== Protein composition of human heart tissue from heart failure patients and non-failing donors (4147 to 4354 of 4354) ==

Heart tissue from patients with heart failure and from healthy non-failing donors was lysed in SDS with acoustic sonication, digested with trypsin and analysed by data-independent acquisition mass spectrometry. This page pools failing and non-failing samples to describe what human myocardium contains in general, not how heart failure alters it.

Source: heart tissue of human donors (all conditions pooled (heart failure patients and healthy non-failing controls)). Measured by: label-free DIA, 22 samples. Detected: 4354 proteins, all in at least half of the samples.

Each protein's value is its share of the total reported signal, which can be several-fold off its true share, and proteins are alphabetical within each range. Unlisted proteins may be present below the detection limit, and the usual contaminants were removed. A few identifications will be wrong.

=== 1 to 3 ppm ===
gene	accession	protein name
AAAS	Q9NRG9	Aladin
AAR2	Q9Y312	Protein AAR2 homolog
ABHD4	Q8TB40	(Lyso)-N-acylphosphatidylethanolamine lipase
ACAT2	Q9BWD1	Acetyl-CoA acetyltransferase, cytosolic
ADA	P00813	Adenosine deaminase
ADAMTSL1	Q8N6G6	ADAMTS-like protein 1
ADAMTSL2	Q86TH1	ADAMTS-like protein 2
AIF1L	Q9BQI0	Allograft inflammatory factor 1-like
AKAP1	Q92667	A-kinase anchor protein 1, mitochondrial
AKAP6	Q13023	A-kinase anchor protein 6
ALKBH5	Q6P6C2	RNA demethylase ALKBH5
ANAPC7	Q9UJX3	Anaphase-promoting complex subunit 7
ANKRD13A	Q8IZ07	Ankyrin repeat domain-containing protein 13A
AP1S1	P61966	AP-1 complex subunit sigma-1A
AP4S1	Q9Y587	AP-4 complex subunit sigma-1
APOL1	O14791	Apolipoprotein L1
ARFGAP1	Q8N6T3	ADP-ribosylation factor GTPase-activating protein 1
ARMC8	Q8IUR7	Armadillo repeat-containing protein 8
ASNS	P08243	Asparagine synthetase [glutamine-hydrolyzing]
ATG4B	Q9Y4P1	Cysteine protease ATG4B
ATXN2L	Q8WWM7	Ataxin-2-like protein
BCL2	P10415	Apoptosis regulator Bcl-2
CAMP	P49913	Cathelicidin antimicrobial peptide
CCDC80	Q76M96	Coiled-coil domain-containing protein 80
CCL18	P55774	C-C motif chemokine 18
CCN1	O00622	CCN family member 1
CD82	P27701	CD82 antigen
CDC73	Q6P1J9	Parafibromin
CHL1	O00533	Neural cell adhesion molecule L1-like protein
CHMP7	Q8WUX9	Charged multivesicular body protein 7
CMTR1	Q8N1G2	Cap-specific mRNA (nucleoside-2'-O-)-methyltransferase 1
COA4	Q9NYJ1	Cytochrome c oxidase assembly factor 4 homolog, mitochondrial
COMP	P49747	Cartilage oligomeric matrix protein
CTHRC1	Q96CG8	Collagen triple helix repeat-containing protein 1
CYP20A1	Q6UW02	Cytochrome P450 20A1
DDX21	Q9NR30	Nucleolar RNA helicase 2
DDX24	Q9GZR7	ATP-dependent RNA helicase DDX24
DECR2	Q9NUI1	Peroxisomal 2,4-dienoyl-CoA reductase [(3E)-enoyl-CoA-producing]
DGKG	P49619	Diacylglycerol kinase gamma
DHX32	Q7L7V1	Putative pre-mRNA-splicing factor ATP-dependent RNA helicase DHX32
DPP8	Q6V1X1	Dipeptidyl peptidase 8
DYM	Q7RTS9	Dymeclin
EBF4/EBF3/EBF1	Q9BQW3	Transcription factor COE4
EFNA1	P20827	Ephrin-A1
ELP2	Q6IA86	Elongator complex protein 2
ENPEP	Q07075	Glutamyl aminopeptidase
ERO1B	Q86YB8	ERO1-like protein beta
F7	P08709	Coagulation factor VII
F8	P00451	Coagulation factor VIII
FADS3	Q9Y5Q0	Fatty acid desaturase 3
FAM177A1	Q8N128	Protein FAM177A1
FAM180A	Q6UWF9	Protein FAM180A
FGL2	Q14314	Fibroleukin
GLRX2	Q9NS18	Glutaredoxin-2, mitochondrial
GOLGB1	Q14789	Golgin subfamily B member 1
GPC4	O75487	Glypican-4
GSDMA	Q96QA5	Gasdermin-A
HDGFL2	Q7Z4V5	Hepatoma-derived growth factor-related protein 2
HIGD2A	Q9BW72	HIG1 domain family member 2A, mitochondrial
HLA-DPA1	P20036	HLA class II histocompatibility antigen, DP alpha 1 chain
HLA-E	P13747	HLA class I histocompatibility antigen, alpha chain E
HMGN4	O00479	High mobility group nucleosome-binding domain-containing protein 4
IGFALS	P35858	Insulin-like growth factor-binding protein complex acid labile subunit
IGFBP3	P17936	Insulin-like growth factor-binding protein 3
IL1RAP	Q9NPH3	Interleukin-1 receptor accessory protein
INTS11	Q5TA45	Integrator complex subunit 11
ISG15	P05161	Ubiquitin-like protein ISG15
ITGB2	P05107	Integrin beta-2
KALRN	O60229	Kalirin
KIAA2013	Q8IYS2	Uncharacterized protein KIAA2013
KIF21A	Q7Z4S6	Kinesin-like protein KIF21A
KRT18	P05783	Keratin, type I cytoskeletal 18
LAMA3	Q16787	Laminin subunit alpha-3
LMBRD2	Q68DH5	G-protein coupled receptor-associated protein LMBRD2
LOX	P28300	Protein-lysine 6-oxidase
LPA	P08519	Apolipoprotein(a)
LTBP3	Q9NS15	Latent-transforming growth factor beta-binding protein 3
LUZP1	Q86V48	Leucine zipper protein 1
MAP3K5	Q99683	Mitogen-activated protein kinase kinase kinase 5
MAPKAP1	Q9BPZ7	Target of rapamycin complex 2 subunit MAPKAP1
MARCKSL1	P49006	MARCKS-related protein
MEAK7	Q6P9B6	MTOR-associated protein MEAK7
MFAP1	P55081	Microfibrillar-associated protein 1
MGME1	Q9BQP7	Mitochondrial genome maintenance exonuclease 1
MMP9	P14780	Matrix metalloproteinase-9
MPG	P29372	DNA-3-methyladenine glycosylase
MTARC1	Q5VT66	Mitochondrial amidoxime-reducing component 1
MTM1	Q13496	Myotubularin
MTSS2	Q765P7	Protein MTSS 2
MUSTN1	Q8IVN3	Musculoskeletal embryonic nuclear protein 1
MYBBP1A	Q9BQG0	Myb-binding protein 1A
MYOC	Q99972	Myocilin
NDE1	Q9NXR1	Nuclear distribution protein nudE homolog 1
NEDD4	P46934	E3 ubiquitin-protein ligase NEDD4
NF1	P21359	Neurofibromin
NME6	O75414	Nucleoside diphosphate kinase 6
NOSTRIN	Q8IVI9	Nostrin
NUDT15	Q9NV35	Nucleotide triphosphate diphosphatase NUDT15
NUFIP2	Q7Z417	FMR1-interacting protein NUFIP2
NUP153	P49790	Nuclear pore complex protein Nup153
NUP214	P35658	Nuclear pore complex protein Nup214
OAF	Q86UD1	Out at first protein homolog
OARD1	Q9Y530	ADP-ribose glycohydrolase OARD1
OTUD4	Q01804	OTU domain-containing protein 4
PCDH7	O60245	Protocadherin-7
PDS5B	Q9NTI5	Sister chromatid cohesion protein PDS5 homolog B
PF4	P02776	Platelet factor 4
PIK3C2A	O00443	Phosphatidylinositol 4-phosphate 3-kinase C2 domain-containing subunit alpha
PLAT	P00750	Tissue-type plasminogen activator
PLCB4	Q15147	1-phosphatidylinositol 4,5-bisphosphate phosphodiesterase beta-4
PLEK	P08567	Pleckstrin
POLDIP3	Q9BY77	Polymerase delta-interacting protein 3
PPP1R11	O60927	E3 ubiquitin-protein ligase PPP1R11
PPP2CB	P62714	Serine/threonine-protein phosphatase 2A catalytic subunit beta isoform
PPP4R3A	Q6IN85	Serine/threonine-protein phosphatase 4 regulatory subunit 3A
PRG4	Q92954	Proteoglycan 4
PRKAR1B	P31321	cAMP-dependent protein kinase type I-beta regulatory subunit
PTPRA	P18433	Receptor-type tyrosine-protein phosphatase alpha
PXDNL	A1KZ92	Probable oxidoreductase PXDNL
PYCARD	Q9ULZ3	Apoptosis-associated speck-like protein containing a CARD
RALGAPB	Q86X10	Ral GTPase-activating protein subunit beta
RASAL2	Q9UJF2	Ras GTPase-activating protein nGAP
RBM17	Q96I25	Splicing factor 45
RCN3	Q96D15	Reticulocalbin-3
REL	Q04864	Proto-oncogene c-Rel
REPS1	Q96D71	RalBP1-associated Eps domain-containing protein 1
RGS6	P49758	Regulator of G-protein signaling 6
RRM2B	Q7LG56	Ribonucleoside-diphosphate reductase subunit M2 B
SAMD4A	Q9UPU9	Protein Smaug homolog 1
SART1	O43290	U4/U6.U5 tri-snRNP-associated protein 1
SEC22A	Q96IW7	Vesicle-trafficking protein SEC22a
SELENOP	P49908	Selenoprotein P
SEPHS1	P49903	Selenide, water dikinase 1
SERF2	P84101	Small EDRK-rich factor 2
SERINC1	Q9NRX5	Serine incorporator 1
SERPINA10	Q9UK55	Protein Z-dependent protease inhibitor
SERPINA7	P05543	Thyroxine-binding globulin
SERPINE1	P05121	Plasminogen activator inhibitor 1
SHANK3	Q9BYB0	SH3 and multiple ankyrin repeat domains protein 3
SLC25A26	Q70HW3	Mitochondrial S-adenosylmethionine carrier protein
SLC33A1	O00400	Acetyl-coenzyme A transporter 1
SLC41A3	Q96GZ6	Solute carrier family 41 member 3
SLC6A6	P31641	Sodium- and chloride-dependent taurine transporter
SLCO2A1	Q92959	Solute carrier organic anion transporter family member 2A1
SMAD1	Q15797	Mothers against decapentaplegic homolog 1
SMG5	Q9UPR3	Nonsense-mediated mRNA decay factor SMG5
SMIM12	Q96EX1	Small integral membrane protein 12
SMPD1	P17405	Sphingomyelin phosphodiesterase
SPNS1	Q9H2V7	Protein spinster homolog 1
SPTLC1	O15269	Serine palmitoyltransferase 1
SRP19	P09132	Signal recognition particle 19 kDa protein
SRSF4	Q08170	Serine/arginine-rich splicing factor 4
SRXN1	Q9BYN0	Sulfiredoxin-1
STAT6	P42226	Signal transducer and activator of transcription 6
STK25	O00506	Serine/threonine-protein kinase 25
STK3	Q13188	Serine/threonine-protein kinase 3
TAF7	Q15545	Transcription initiation factor TFIID subunit 7
TAOK2	Q9UL54	Serine/threonine-protein kinase TAO2
TBC1D8	O95759	TBC1 domain family member 8
TBXAS1	P24557	Thromboxane-A synthase
TCOF1	Q13428	Treacle protein
THBD	P07204	Thrombomodulin
TIMM17A	Q99595	Mitochondrial import inner membrane translocase subunit Tim17-A
TMEM164	Q5U3C3	Transmembrane protein 164
TMEM192	Q8IY95	Transmembrane protein 192
TNMD	Q9H2S6	Tenomodulin
TP53I11	O14683	Tumor protein p53-inducible protein 11
TRIP12	Q14669	E3 ubiquitin-protein ligase TRIP12
TRMT1L	Q7Z2T5	tRNA (guanine(27)-N(2))-dimethyltransferase
TRNT1	Q96Q11	CCA tRNA nucleotidyltransferase 1, mitochondrial
TSC1	Q92574	Hamartin
U2SURP	O15042	U2 snRNP-associated SURP motif-containing protein
UBE3B	Q7Z3V4	Ubiquitin-protein ligase E3B
USP28	Q96RU2	Ubiquitin carboxyl-terminal hydrolase 28
UTP18	Q9Y5J1	U3 small nucleolar RNA-associated protein 18 homolog
VARS2	Q5ST30	Valine--tRNA ligase, mitochondrial
VCPIP1	Q96JH7	Deubiquitinating protein VCPIP1
VPS28	Q9UK41	Vacuolar protein sorting-associated protein 28 homolog
VPS53	Q5VIR6	Vacuolar protein sorting-associated protein 53 homolog
WDR18	Q9BV38	WD repeat-containing protein 18
WDSUB1	Q8N9V3	WD repeat, SAM and U-box domain-containing protein 1
YIPF6	Q96EC8	Protein YIPF6
ZBTB16	Q05516	Zinc finger and BTB domain-containing protein 16

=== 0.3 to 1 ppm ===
gene	accession	name
ADAMTS1	Q9UHI8	A disintegrin and metalloproteinase with thrombospondin motifs 1
ADD2	P35612	Beta-adducin
ATP1B4	Q9UN42	Protein ATP1B4
CDKN2AIP	Q9NXV6	CDKN2A-interacting protein
DKK2	Q9UBU2	Dickkopf-related protein 2
ERAP2	Q6P179	Endoplasmic reticulum aminopeptidase 2
FSTL3	O95633	Follistatin-related protein 3
ITGA2B	P08514	Integrin alpha-IIb
LDLR	P01130	Low-density lipoprotein receptor
LRRC14	Q15048	Leucine-rich repeat-containing protein 14
METTL2B	Q6P1Q9	tRNA N(3)-cytidine methyltransferase METTL2B
MT1E	P04732	Metallothionein-1E
NGFR	P08138	Tumor necrosis factor receptor superfamily member 16
NMRK2	Q9NPI5	Nicotinamide riboside kinase 2
PKP1	Q13835	Plakophilin-1
PTBP3	O95758	Polypyrimidine tract-binding protein 3
RPS4Y1	P22090	Small ribosomal subunit protein eS4, Y isoform 1
SEMA3G	Q9NS98	Semaphorin-3G
SRPK3	Q9UPE1	SRSF protein kinase 3
SSC5D	A1L4H1	Soluble scavenger receptor cysteine-rich domain-containing protein SSC5D
TFPI	P10646	Tissue factor pathway inhibitor
TGOLN2	O43493	Trans-Golgi network integral membrane protein 2
TMEM176B	Q3YBM2	Transmembrane protein 176B
UBA52	P62987	Ubiquitin-ribosomal protein eL40 fusion protein
UBE2L6	O14933	Ubiquitin/ISG15-conjugating enzyme E2 L6